Title: GPSM1 G protein signaling modulator 1, Sus scrofa

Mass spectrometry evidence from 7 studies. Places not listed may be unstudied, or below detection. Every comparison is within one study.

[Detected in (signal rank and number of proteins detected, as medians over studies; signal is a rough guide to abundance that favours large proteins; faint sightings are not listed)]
cerebral cortex — no. 990 of 4600 (1 study)
caudate nucleus — no. 1600 of 5100 (1 study)
granulosa cells — no. 1600 of 3100 (1 study)
anterior pituitary cells — no. 3300 of 6400 (1 study)
pituitary gland — no. 3800 of 6400 (1 study)
pancreatic ductal organoids — no. 4800 of 8300 (1 study)
pancreas — no. 4400 of 6500 (2 studies, 4100 to 4700)